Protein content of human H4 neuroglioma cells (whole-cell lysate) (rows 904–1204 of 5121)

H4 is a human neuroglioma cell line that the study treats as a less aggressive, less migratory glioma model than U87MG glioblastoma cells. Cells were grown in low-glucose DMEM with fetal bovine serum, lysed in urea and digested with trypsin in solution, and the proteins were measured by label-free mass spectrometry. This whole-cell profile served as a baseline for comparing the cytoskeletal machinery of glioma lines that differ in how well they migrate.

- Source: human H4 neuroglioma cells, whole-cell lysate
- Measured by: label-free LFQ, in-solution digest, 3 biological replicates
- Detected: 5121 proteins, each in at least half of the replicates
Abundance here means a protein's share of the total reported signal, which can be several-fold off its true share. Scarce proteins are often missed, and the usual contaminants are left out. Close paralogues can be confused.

| Gene name | Accession | Protein | Abundance (%) | Detected in |
| --- | --- | --- | --- | --- |
| EGFR | P00533 | Epidermal growth factor receptor | 0.015 | 3/3 |
| UBQLN1 | Q9UMX0 | Ubiquilin-1 | 0.015 | 3/3 |
| CSTB | P04080 | Cystatin-B | 0.015 | 3/3 |
| DLAT | P10515 | Dihydrolipoyllysine-residue acetyltransferase component of pyruvate dehydrogenase complex, mitochondrial | 0.015 | 3/3 |
| POFUT1 | Q9H488 | GDP-fucose protein O-fucosyltransferase 1 | 0.015 | 3/3 |
| LARP1 | Q6PKG0 | La-related protein 1 | 0.015 | 3/3 |
| CAST | P20810 | Calpastatin | 0.015 | 3/3 |
| DCTN1 | Q14203 | Dynactin subunit 1 | 0.015 | 3/3 |
| ATP5MF | P56134 | ATP synthase F(0) complex subunit f, mitochondrial | 0.015 | 3/3 |
| MAN2A1 | Q16706 | Alpha-mannosidase 2 | 0.015 | 3/3 |
| SF1 | Q15637 | Splicing factor 1 | 0.015 | 3/3 |
| PLD3 | Q8IV08 | 5'-3' exonuclease PLD3 | 0.015 | 3/3 |
| RPL19 | P84098 | Large ribosomal subunit protein eL19 | 0.015 | 3/3 |
| PITRM1 | Q5JRX3 | Presequence protease, mitochondrial | 0.015 | 3/3 |
| UMPS | P11172 | Uridine 5'-monophosphate synthase | 0.015 | 3/3 |
| EIF2A | Q9BY44 | Eukaryotic translation initiation factor 2A | 0.015 | 3/3 |
| CDK1 | P06493 | Cyclin-dependent kinase 1 | 0.015 | 3/3 |
| BUB3 | O43684 | Mitotic checkpoint protein BUB3 | 0.015 | 3/3 |
| HINT2 | Q9BX68 | Adenosine 5'-monophosphoramidase HINT2 | 0.015 | 3/3 |
| GAR1 | Q9NY12 | H/ACA ribonucleoprotein complex subunit 1 | 0.015 | 3/3 |
| SUCLG2 | Q96I99 | Succinate--CoA ligase [GDP-forming] subunit beta, mitochondrial | 0.015 | 3/3 |
| HK2 | P52789 | Hexokinase-2 | 0.015 | 3/3 |
| CUTA | O60888 | Protein CutA | 0.015 | 3/3 |
| COL6A1 | P12109 | Collagen alpha-1(VI) chain | 0.015 | 3/3 |
| UROD | P06132 | Uroporphyrinogen decarboxylase | 0.015 | 3/3 |
| BANF1 | O75531 | Barrier-to-autointegration factor | 0.015 | 3/3 |
| STT3A | P46977 | Dolichyl-diphosphooligosaccharide--protein glycosyltransferase subunit STT3A | 0.015 | 3/3 |
| CNOT1 | A5YKK6 | CCR4-NOT transcription complex subunit 1 | 0.015 | 3/3 |
| SRSF9 | Q13242 | Serine/arginine-rich splicing factor 9 | 0.015 | 3/3 |
| ACAA2 | P42765 | 3-ketoacyl-CoA thiolase, mitochondrial | 0.015 | 3/3 |
| HLTF | Q14527 | Helicase-like transcription factor | 0.015 | 3/3 |
| ERLIN2 | O94905 | Erlin-2 | 0.015 | 3/3 |
| UQCRH | P07919 | Cytochrome b-c1 complex subunit 6, mitochondrial | 0.015 | 3/3 |
| LTA4H | P09960 | Leukotriene A-4 hydrolase | 0.015 | 3/3 |
| PGRMC2 | O15173 | Membrane-associated progesterone receptor component 2 | 0.015 | 3/3 |
| PYCR1 | P32322 | Pyrroline-5-carboxylate reductase 1, mitochondrial | 0.015 | 3/3 |
| GALE | Q14376 | UDP-glucose 4-epimerase | 0.015 | 3/3 |
| VDAC3 | Q9Y277 | Non-selective voltage-gated ion channel VDAC3 | 0.015 | 3/3 |
| RRP12 | Q5JTH9 | RRP12-like protein | 0.015 | 3/3 |
| CAV1 | Q03135 | Caveolin-1 | 0.015 | 3/3 |
| TECR | Q9NZ01 | Very-long-chain enoyl-CoA reductase | 0.014 | 3/3 |
| HSPA13 | P48723 | Heat shock 70 kDa protein 13 | 0.014 | 3/3 |
| DNAJA1 | P31689 | DnaJ homolog subfamily A member 1 | 0.014 | 3/3 |
| CMPK1 | P30085 | UMP-CMP kinase | 0.014 | 3/3 |
| AP3B1 | O00203 | AP-3 complex subunit beta-1 | 0.014 | 3/3 |
| PSMB3 | P49720 | Proteasome subunit beta type-3 | 0.014 | 3/3 |
| DSTN | P60981 | Destrin | 0.014 | 3/3 |
| HCFC1 | P51610 | Host cell factor 1 | 0.014 | 3/3 |
| HSD17B12 | Q53GQ0 | Very-long-chain 3-oxoacyl-CoA reductase | 0.014 | 3/3 |
| ZYX | Q15942 | Zyxin | 0.014 | 3/3 |
| RO60 | P10155 | RNA-binding protein RO60 | 0.014 | 3/3 |
| ME2 | P23368 | NAD-dependent malic enzyme, mitochondrial | 0.014 | 3/3 |
| ACOT9 | Q9Y305 | Acyl-coenzyme A thioesterase 9, mitochondrial | 0.014 | 3/3 |
| RPS26/RPS26P11 | P62854 | Small ribosomal subunit protein eS26 | 0.014 | 3/3 |
| NDUFB10 | O96000 | NADH dehydrogenase [ubiquinone] 1 beta subcomplex subunit 10 | 0.014 | 3/3 |
| NMT1 | P30419 | Glycylpeptide N-tetradecanoyltransferase 1 | 0.014 | 3/3 |
| FMC1/LUC7L2 | Q96HJ9 | Protein FMC1 homolog | 0.014 | 3/3 |
| SON | P18583 | Protein SON | 0.014 | 3/3 |
| SDF4 | Q9BRK5 | 45 kDa calcium-binding protein | 0.014 | 3/3 |
| USP10 | Q14694 | Ubiquitin carboxyl-terminal hydrolase 10 | 0.014 | 3/3 |
| NPC1 | O15118 | NPC intracellular cholesterol transporter 1 | 0.014 | 3/3 |
| PNP | P00491 | Purine nucleoside phosphorylase | 0.014 | 3/3 |
| DNAJC13 | O75165 | DnaJ homolog subfamily C member 13 | 0.014 | 3/3 |
| ACIN1 | Q9UKV3 | Apoptotic chromatin condensation inducer in the nucleus | 0.014 | 3/3 |
| APP | P05067 | Amyloid-beta precursor protein | 0.014 | 3/3 |
| PFKM | P08237 | ATP-dependent 6-phosphofructokinase, muscle type | 0.014 | 3/3 |
| CDC37 | Q16543 | Hsp90 co-chaperone Cdc37 | 0.014 | 3/3 |
| IDH3A | P50213 | Isocitrate dehydrogenase [NAD] subunit alpha, mitochondrial | 0.014 | 3/3 |
| PALLD | Q8WX93 | Palladin | 0.014 | 3/3 |
| CUL4B | Q13620 | Cullin-4B | 0.014 | 3/3 |
| SARS2 | Q9NP81 | Serine--tRNA ligase, mitochondrial | 0.014 | 3/3 |
| NUP98 | P52948 | Nuclear pore complex protein Nup98-Nup96 | 0.014 | 3/3 |
| STMN1 | P16949 | Stathmin | 0.014 | 3/3 |
| SMS | P52788 | Spermine synthase | 0.014 | 3/3 |
| GLRX3 | O76003 | Glutaredoxin-3 | 0.014 | 3/3 |
| COPS2 | P61201 | COP9 signalosome complex subunit 2 | 0.014 | 3/3 |
| XPNPEP1 | Q9NQW7 | Xaa-Pro aminopeptidase 1 | 0.014 | 3/3 |
| RDH11 | Q8TC12 | Retinol dehydrogenase 11 | 0.014 | 3/3 |
| LNPEP | Q9UIQ6 | Leucyl-cystinyl aminopeptidase | 0.014 | 3/3 |
| PFN2 | P35080 | Profilin-2 | 0.014 | 3/3 |
| NAA15 | Q9BXJ9 | N-alpha-acetyltransferase 15, NatA auxiliary subunit | 0.014 | 3/3 |
| DST | Q03001 | Dystonin | 0.014 | 3/3 |
| ECPAS | Q5VYK3 | Proteasome adapter and scaffold protein ECM29 | 0.014 | 3/3 |
| RBM14 | Q96PK6 | RNA-binding protein 14 | 0.013 | 3/3 |
| ECE1 | P42892 | Endothelin-converting enzyme 1 | 0.013 | 3/3 |
| PPP6R3 | Q5H9R7 | Serine/threonine-protein phosphatase 6 regulatory subunit 3 | 0.013 | 3/3 |
| CCDC47 | Q96A33 | PAT complex subunit CCDC47 | 0.013 | 3/3 |
| DNM2 | P50570 | Dynamin-2 | 0.013 | 3/3 |
| HAT1 | O14929 | Histone acetyltransferase type B catalytic subunit | 0.013 | 3/3 |
| ACTL6A | O96019 | Actin-like protein 6A | 0.013 | 3/3 |
| OAS3 | Q9Y6K5 | 2'-5'-oligoadenylate synthase 3 | 0.013 | 3/3 |
| NCEH1 | Q6PIU2 | Neutral cholesterol ester hydrolase 1 | 0.013 | 3/3 |
| LRRFIP1 | Q32MZ4 | Leucine-rich repeat flightless-interacting protein 1 | 0.013 | 3/3 |
| TMSB10 | P63313 | Thymosin beta-10 | 0.013 | 2/3 |
| PDHA1 | P08559 | Pyruvate dehydrogenase E1 component subunit alpha, somatic form, mitochondrial | 0.013 | 3/3 |
| ARL8A | Q96BM9 | ADP-ribosylation factor-like protein 8A | 0.013 | 3/3 |
| LSS | P48449 | Lanosterol synthase | 0.013 | 3/3 |
| MACF1 | Q9UPN3 | Microtubule-actin cross-linking factor 1, isoforms 1/2/3/4/5 | 0.013 | 3/3 |
| ACTG1 | P63261 | Actin, cytoplasmic 2 | 0.013 | 3/3 |
| TIMM50 | Q3ZCQ8 | Mitochondrial import inner membrane translocase subunit TIM50 | 0.013 | 3/3 |
| STAU1 | O95793 | Double-stranded RNA-binding protein Staufen homolog 1 | 0.013 | 3/3 |
| RNF213 | Q63HN8 | E3 ubiquitin-protein ligase RNF213 | 0.013 | 3/3 |
| TUBB2A | Q13885 | Tubulin beta-2A chain | 0.013 | 3/3 |
| PRMT5 | O14744 | Protein arginine N-methyltransferase 5 | 0.013 | 3/3 |
| SEC23B | Q15437 | Protein transport protein Sec23B | 0.013 | 3/3 |
| LIMA1 | Q9UHB6 | LIM domain and actin-binding protein 1 | 0.013 | 3/3 |
| TOR1AIP1 | Q5JTV8 | Torsin-1A-interacting protein 1 | 0.013 | 3/3 |
| ATP6V1G1 | O75348 | V-type proton ATPase subunit G 1 | 0.013 | 3/3 |
| RAB5C | P51148 | Ras-related protein Rab-5C | 0.013 | 3/3 |
| MRPL12 | P52815 | Large ribosomal subunit protein bL12m | 0.013 | 3/3 |
| MRPL37 | Q9BZE1 | Large ribosomal subunit protein mL37 | 0.013 | 3/3 |
| GPC1 | P35052 | Glypican-1 | 0.013 | 3/3 |
| SMARCA5 | O60264 | SWI/SNF-related matrix-associated actin-dependent regulator of chromatin subfamily A member 5 | 0.013 | 3/3 |
| RPL35A | P18077 | Large ribosomal subunit protein eL33 | 0.013 | 3/3 |
| WDR77 | Q9BQA1 | Methylosome protein WDR77 | 0.013 | 3/3 |
| CNN2 | Q99439 | Calponin-2 | 0.013 | 3/3 |
| COX4I1 | P13073 | Cytochrome c oxidase subunit 4 isoform 1, mitochondrial | 0.013 | 3/3 |
| PIR | O00625 | Pirin | 0.013 | 3/3 |
| PFDN2 | Q9UHV9 | Prefoldin subunit 2 | 0.013 | 3/3 |
| ERO1A | Q96HE7 | ERO1-like protein alpha | 0.013 | 3/3 |
| ATP2B1 | P20020 | Plasma membrane calcium-transporting ATPase 1 | 0.013 | 3/3 |
| PAFAH1B3 | Q15102 | Platelet-activating factor acetylhydrolase IB subunit alpha1 | 0.013 | 3/3 |
| ALDH7A1 | P49419 | Alpha-aminoadipic semialdehyde dehydrogenase | 0.013 | 3/3 |
| NSDHL | Q15738 | Sterol-4-alpha-carboxylate 3-dehydrogenase, decarboxylating | 0.013 | 3/3 |
| GNAS | P63092 | Guanine nucleotide-binding protein G(s) subunit alpha isoforms short | 0.013 | 3/3 |
| ESD | P10768 | S-formylglutathione hydrolase | 0.013 | 3/3 |
| GFM1 | Q96RP9 | Elongation factor G, mitochondrial | 0.013 | 3/3 |
| PPP1R7 | Q15435 | Protein phosphatase 1 regulatory subunit 7 | 0.013 | 3/3 |
| RBM25 | P49756 | RNA-binding protein 25 | 0.013 | 3/3 |
| SMARCA1 | P28370 | SWI/SNF-related matrix-associated actin-dependent regulator of chromatin subfamily A member 1 | 0.013 | 3/3 |
| ATP1B3 | P54709 | Sodium/potassium-transporting ATPase subunit beta-3 | 0.013 | 3/3 |
| COPS4 | Q9BT78 | COP9 signalosome complex subunit 4 | 0.013 | 3/3 |
| THBS1 | P07996 | Thrombospondin-1 | 0.013 | 3/3 |
| SF3A3 | Q12874 | Splicing factor 3A subunit 3 | 0.012 | 3/3 |
| PRPF31 | Q8WWY3 | U4/U6 small nuclear ribonucleoprotein Prp31 | 0.012 | 3/3 |
| PLXNB2 | O15031 | Plexin-B2 | 0.012 | 3/3 |
| TRIP6 | Q15654 | Thyroid receptor-interacting protein 6 | 0.012 | 3/3 |
| SMU1 | Q2TAY7 | WD40 repeat-containing protein SMU1 | 0.012 | 3/3 |
| KPNA6 | O60684 | Importin subunit alpha-7 | 0.012 | 3/3 |
| ITGA5 | P08648 | Integrin alpha-5 | 0.012 | 3/3 |
| ARHGAP1 | Q07960 | Rho GTPase-activating protein 1 | 0.012 | 3/3 |
| LAMTOR1 | Q6IAA8 | Ragulator complex protein LAMTOR1 | 0.012 | 3/3 |
| RHOA | P61586 | Transforming protein RhoA | 0.012 | 3/3 |
| NCBP1 | Q09161 | Nuclear cap-binding protein subunit 1 | 0.012 | 3/3 |
| PNPT1 | Q8TCS8 | Polyribonucleotide nucleotidyltransferase 1, mitochondrial | 0.012 | 3/3 |
| DYNLRB1/DYNLRB2 | Q9NP97 | Dynein light chain roadblock-type 1 | 0.012 | 3/3 |
| RALA | P11233 | Ras-related protein Ral-A | 0.012 | 3/3 |
| UBAP2L | Q14157 | Ubiquitin-associated protein 2-like | 0.012 | 3/3 |
| CTBP1 | Q13363 | C-terminal-binding protein 1 | 0.012 | 3/3 |
| UGP2 | Q16851 | UTP--glucose-1-phosphate uridylyltransferase | 0.012 | 3/3 |
| SLC39A14 | Q15043 | Metal cation symporter ZIP14 | 0.012 | 3/3 |
| MAPRE1 | Q15691 | Microtubule-associated protein RP/EB family member 1 | 0.012 | 3/3 |
| DDAH2 | O95865 | Putative hydrolase DDAH2 | 0.012 | 3/3 |
| EIF3K | Q9UBQ5 | Eukaryotic translation initiation factor 3 subunit K | 0.012 | 3/3 |
| COX5B | P10606 | Cytochrome c oxidase subunit 5B, mitochondrial | 0.012 | 3/3 |
| TP53BP1 | Q12888 | TP53-binding protein 1 | 0.012 | 3/3 |
| EIF3H | O15372 | Eukaryotic translation initiation factor 3 subunit H | 0.012 | 3/3 |
| SURF4 | O15260 | Surfeit locus protein 4 | 0.012 | 2/3 |
| GLOD4 | Q9HC38 | Glyoxalase domain-containing protein 4 | 0.012 | 3/3 |
| FAM3C | Q92520 | Protein FAM3C | 0.012 | 3/3 |
| SDHB | P21912 | Succinate dehydrogenase [ubiquinone] iron-sulfur subunit, mitochondrial | 0.012 | 3/3 |
| TOMM70 | O94826 | Mitochondrial import receptor subunit TOM70 | 0.012 | 3/3 |
| GNL3 | Q9BVP2 | Guanine nucleotide-binding protein-like 3 | 0.012 | 3/3 |
| SNU13 | P55769 | NHP2-like protein 1 | 0.012 | 3/3 |
| SLFN5 | Q08AF3 | Schlafen family member 5 | 0.012 | 3/3 |
| WDR36 | Q8NI36 | WD repeat-containing protein 36 | 0.012 | 3/3 |
| PGRMC1 | O00264 | Membrane-associated progesterone receptor component 1 | 0.012 | 3/3 |
| GTF2I | P78347 | General transcription factor II-I | 0.012 | 3/3 |
| EZR | P15311 | Ezrin | 0.012 | 3/3 |
| ARCN1 | P48444 | Coatomer subunit delta | 0.012 | 3/3 |
| RAB1B/RAB1C | Q9H0U4 | Ras-related protein Rab-1B | 0.012 | 3/3 |
| FTSJ3 | Q8IY81 | pre-rRNA 2'-O-ribose RNA methyltransferase FTSJ3 | 0.012 | 3/3 |
| UBE2L3 | P68036 | Ubiquitin-conjugating enzyme E2 L3 | 0.012 | 3/3 |
| H1-10 | Q92522 | Histone H1.10 | 0.012 | 3/3 |
| MYDGF | Q969H8 | Myeloid-derived growth factor | 0.012 | 3/3 |
| AIMP2 | Q13155 | Aminoacyl tRNA synthase complex-interacting multifunctional protein 2 | 0.012 | 3/3 |
| ACAT2 | Q9BWD1 | Acetyl-CoA acetyltransferase, cytosolic | 0.012 | 3/3 |
| MRPL4 | Q9BYD3 | Large ribosomal subunit protein uL4m | 0.012 | 3/3 |
| MLEC | Q14165 | Malectin | 0.012 | 3/3 |
| PPA2 | Q9H2U2 | Inorganic pyrophosphatase 2, mitochondrial | 0.012 | 3/3 |
| CIRBP | Q14011 | Cold-inducible RNA-binding protein | 0.012 | 3/3 |
| PSMB5 | P28074 | Proteasome subunit beta type-5 | 0.012 | 3/3 |
| TWF1 | Q12792 | Twinfilin-1 | 0.012 | 3/3 |
| DDX42 | Q86XP3 | ATP-dependent RNA helicase DDX42 | 0.012 | 3/3 |
| ARF4 | P18085 | ADP-ribosylation factor 4 | 0.012 | 3/3 |
| LASP1 | Q14847 | LIM and SH3 domain protein 1 | 0.012 | 3/3 |
| ENAH | Q8N8S7 | Protein enabled homolog | 0.012 | 3/3 |
| STAT3 | P40763 | Signal transducer and activator of transcription 3 | 0.011 | 3/3 |
| BCCIP | Q9P287 | BRCA2 and CDKN1A-interacting protein | 0.011 | 3/3 |
| NUP133 | Q8WUM0 | Nuclear pore complex protein Nup133 | 0.011 | 3/3 |
| GRWD1 | Q9BQ67 | Glutamate-rich WD repeat-containing protein 1 | 0.011 | 3/3 |
| YKT6 | O15498 | Synaptobrevin homolog YKT6 | 0.011 | 3/3 |
| PRPF4 | O43172 | U4/U6 small nuclear ribonucleoprotein Prp4 | 0.011 | 3/3 |
| GNA13 | Q14344 | Guanine nucleotide-binding protein subunit alpha-13 | 0.011 | 3/3 |
| SMC3 | Q9UQE7 | Structural maintenance of chromosomes protein 3 | 0.011 | 3/3 |
| WFS1 | O76024 | Wolframin | 0.011 | 3/3 |
| PCYT1A/PCYT1B | P49585 | Choline-phosphate cytidylyltransferase A | 0.011 | 3/3 |
| SF3A1 | Q15459 | Splicing factor 3A subunit 1 | 0.011 | 3/3 |
| PAWR | Q96IZ0 | PRKC apoptosis WT1 regulator protein | 0.011 | 3/3 |
| MAGOHB | Q96A72 | Protein mago nashi homolog 2 | 0.011 | 3/3 |
| RDX | P35241 | Radixin | 0.011 | 3/3 |
| TPBG | Q13641 | Trophoblast glycoprotein | 0.011 | 3/3 |
| AP2M1 | Q96CW1 | AP-2 complex subunit mu | 0.011 | 3/3 |
| NDUFS3 | O75489 | NADH dehydrogenase [ubiquinone] iron-sulfur protein 3, mitochondrial | 0.011 | 3/3 |
| DNAJC10 | Q8IXB1 | DnaJ homolog subfamily C member 10 | 0.011 | 3/3 |
| PALS2 | Q9NZW5 | Protein PALS2 | 0.011 | 3/3 |
| SRP9 | P49458 | Signal recognition particle 9 kDa protein | 0.011 | 3/3 |
| XPO5 | Q9HAV4 | Exportin-5 | 0.011 | 3/3 |
| SLC25A24 | Q6NUK1 | Mitochondrial adenyl nucleotide antiporter SLC25A24 | 0.011 | 3/3 |
| IKBIP | Q70UQ0 | Inhibitor of nuclear factor kappa-B kinase-interacting protein | 0.011 | 3/3 |
| SNRPA1 | P09661 | U2 small nuclear ribonucleoprotein A' | 0.011 | 3/3 |
| DUT | P33316 | Deoxyuridine 5'-triphosphate nucleotidohydrolase, mitochondrial | 0.011 | 3/3 |
| SAMD9 | Q5K651 | Sterile alpha motif domain-containing protein 9 | 0.011 | 3/3 |
| SNRPF | P62306 | Small nuclear ribonucleoprotein F | 0.011 | 3/3 |
| GTPBP4 | Q9BZE4 | GTP-binding protein 4 | 0.011 | 3/3 |
| GNPDA1 | P46926 | Glucosamine-6-phosphate deaminase 1 | 0.011 | 3/3 |
| NUP153 | P49790 | Nuclear pore complex protein Nup153 | 0.011 | 3/3 |
| CNPY2 | Q9Y2B0 | Protein canopy homolog 2 | 0.011 | 3/3 |
| RRM1 | P23921 | Ribonucleoside-diphosphate reductase large subunit | 0.011 | 3/3 |
| PTGR1 | Q14914 | Prostaglandin reductase 1 | 0.011 | 3/3 |
| C12orf57 | Q99622 | Protein C10 | 0.011 | 3/3 |
| P4HA1 | P13674 | Prolyl 4-hydroxylase subunit alpha-1 | 0.011 | 3/3 |
| POLDIP2 | Q9Y2S7 | Polymerase delta-interacting protein 2 | 0.011 | 3/3 |
| PPP2R2A | P63151 | Serine/threonine-protein phosphatase 2A 55 kDa regulatory subunit B alpha isoform | 0.011 | 3/3 |
| FLOT1 | O75955 | Flotillin-1 | 0.011 | 3/3 |
| TRIM56 | Q9BRZ2 | E3 ubiquitin-protein ligase TRIM56 | 0.011 | 3/3 |
| FECH | P22830 | Ferrochelatase, mitochondrial | 0.011 | 3/3 |
| CRMP1 | Q14194 | Dihydropyrimidinase-related protein 1 | 0.011 | 3/3 |
| PNN | Q9H307 | Pinin | 0.011 | 3/3 |
| NUDC | Q9Y266 | Nuclear migration protein nudC | 0.011 | 3/3 |
| MBOAT7 | Q96N66 | Membrane-bound acylglycerophosphatidylinositol O-acyltransferase MBOAT7 | 0.011 | 3/3 |
| DDX47 | Q9H0S4 | Probable ATP-dependent RNA helicase DDX47 | 0.011 | 3/3 |
| ATXN2L | Q8WWM7 | Ataxin-2-like protein | 0.011 | 3/3 |
| PSPH | P78330 | Phosphoserine phosphatase | 0.011 | 3/3 |
| AP2A2 | O94973 | AP-2 complex subunit alpha-2 | 0.011 | 3/3 |
| MMS19 | Q96T76 | MMS19 nucleotide excision repair protein homolog | 0.011 | 3/3 |
| SORD | Q00796 | Sorbitol dehydrogenase | 0.011 | 3/3 |
| NCAPD2 | Q15021 | Condensin complex subunit 1 | 0.011 | 3/3 |
| PRKRA | O75569 | Interferon-inducible double-stranded RNA-dependent protein kinase activator A | 0.011 | 3/3 |
| NDRG1 | Q92597 | Protein NDRG1 | 0.011 | 3/3 |
| CD9 | P21926 | CD9 antigen | 0.011 | 3/3 |
| RANBP1 | P43487 | Ran-specific GTPase-activating protein | 0.011 | 3/3 |
| AP1G1 | O43747 | AP-1 complex subunit gamma-1 | 0.011 | 3/3 |
| SMC2 | O95347 | Structural maintenance of chromosomes protein 2 | 0.011 | 3/3 |
| CTTN | Q14247 | Src substrate cortactin | 0.011 | 3/3 |
| LPP | Q93052 | Lipoma-preferred partner | 0.011 | 3/3 |
| PPP1R18 | Q6NYC8 | Phostensin | 0.011 | 3/3 |
| PSME3 | P61289 | Proteasome activator complex subunit 3 | 0.011 | 3/3 |
| ACSL4 | O60488 | Long-chain-fatty-acid--CoA ligase 4 | 0.01 | 3/3 |
| FAM98B | Q52LJ0 | Protein FAM98B | 0.01 | 3/3 |
| DDX39B | Q13838 | Spliceosome RNA helicase DDX39B | 0.01 | 3/3 |
| PSMB8 | P28062 | Proteasome subunit beta type-8 | 0.01 | 3/3 |
| NDUFA5 | Q16718 | NADH dehydrogenase [ubiquinone] 1 alpha subcomplex subunit 5 | 0.01 | 3/3 |
| NPC2 | P61916 | NPC intracellular cholesterol transporter 2 | 0.01 | 3/3 |
| TBCD | Q9BTW9 | Tubulin-specific chaperone D | 0.01 | 3/3 |
| EIF1 | P41567 | Eukaryotic translation initiation factor 1 | 0.01 | 3/3 |
| XPOT | O43592 | Exportin-T | 0.01 | 3/3 |
| INF2 | Q27J81 | Inverted formin-2 | 0.01 | 3/3 |
| SART3 | Q15020 | Spliceosome associated factor 3, U4/U6 recycling protein | 0.01 | 3/3 |
| MYO1B | O43795 | Unconventional myosin-Ib | 0.01 | 3/3 |
| DAZAP1 | Q96EP5 | DAZ-associated protein 1 | 0.01 | 3/3 |
| PSMB4 | P28070 | Proteasome subunit beta type-4 | 0.01 | 3/3 |
| PML | P29590 | Protein PML | 0.01 | 3/3 |
| NSFL1C | Q9UNZ2 | NSFL1 cofactor p47 | 0.01 | 3/3 |
| NUP62 | P37198 | Nuclear pore glycoprotein p62 | 0.01 | 3/3 |
| PSMD4 | P55036 | 26S proteasome non-ATPase regulatory subunit 4 | 0.01 | 3/3 |
| ARHGEF1 | Q92888 | Rho guanine nucleotide exchange factor 1 | 0.01 | 3/3 |
| TOMM40 | O96008 | Mitochondrial import receptor subunit TOM40 homolog | 0.01 | 3/3 |
| TIMM8A | O60220 | Mitochondrial import inner membrane translocase subunit Tim8 A | 0.01 | 3/3 |
| PPP1CB | P62140 | Serine/threonine-protein phosphatase PP1-beta catalytic subunit | 0.01 | 3/3 |
| AKR7A2 | O43488 | Aflatoxin B1 aldehyde reductase member 2 | 0.01 | 3/3 |
| SLIRP | Q9GZT3 | SRA stem-loop-interacting RNA-binding protein, mitochondrial | 0.01 | 3/3 |
| SEC13 | P55735 | Protein SEC13 homolog | 0.01 | 3/3 |
| GBA1 | P04062 | Lysosomal acid glucosylceramidase | 0.01 | 3/3 |
| FTH1 | P02794 | Ferritin heavy chain | 0.01 | 3/3 |
| NUP214 | P35658 | Nuclear pore complex protein Nup214 | 0.01 | 3/3 |
| DYNC1LI2 | O43237 | Cytoplasmic dynein 1 light intermediate chain 2 | 0.01 | 3/3 |
| SCP2 | P22307 | Sterol carrier protein 2 | 0.01 | 3/3 |
| HDAC2 | Q92769 | Histone deacetylase 2 | 0.01 | 3/3 |
| MRPS22 | P82650 | Small ribosomal subunit protein mS22 | 0.01 | 3/3 |
| CD47 | Q08722 | Leukocyte surface antigen CD47 | 0.01 | 3/3 |
| EEA1 | Q15075 | Early endosome antigen 1 | 0.01 | 3/3 |
| KRT18 | P05783 | Keratin, type I cytoskeletal 18 | 0.01 | 3/3 |
| NUP160 | Q12769 | Nuclear pore complex protein Nup160 | 0.01 | 3/3 |
| TMEM109 | Q9BVC6 | Voltage-gated monoatomic cation channel TMEM109 | 0.01 | 3/3 |
| EHD2 | Q9NZN4 | EH domain-containing protein 2 | 0.01 | 3/3 |
| GNS | P15586 | N-acetylglucosamine-6-sulfatase | 0.01 | 3/3 |
| CSRP1 | P21291 | Cysteine and glycine-rich protein 1 | 0.01 | 3/3 |
| FAM114A1 | Q8IWE2 | Protein NOXP20 | 0.01 | 3/3 |
| POLR2B | P30876 | DNA-directed RNA polymerase II subunit RPB2 | 0.01 | 3/3 |
| IGBP1 | P78318 | Immunoglobulin-binding protein 1 | 0.01 | 3/3 |
| UBE2K | P61086 | Ubiquitin-conjugating enzyme E2 K | 0.01 | 3/3 |
| CDH2 | P19022 | Cadherin-2 | 0.01 | 3/3 |
| DNAJC3 | Q13217 | DnaJ homolog subfamily C member 3 | 0.0099 | 3/3 |
| BID | P55957 | BH3-interacting domain death agonist | 0.0099 | 3/3 |
| TMX1 | Q9H3N1 | Thioredoxin-related transmembrane protein 1 | 0.0099 | 3/3 |
| HEXB | P07686 | Beta-hexosaminidase subunit beta | 0.0099 | 3/3 |
| TWF2 | Q6IBS0 | Twinfilin-2 | 0.0099 | 3/3 |
| UBE2V1 | Q13404 | Ubiquitin-conjugating enzyme E2 variant 1 | 0.0099 | 3/3 |
| GUK1 | Q16774 | Guanylate kinase | 0.0099 | 3/3 |
| FKBP1A | P62942 | Peptidyl-prolyl cis-trans isomerase FKBP1A | 0.0099 | 3/3 |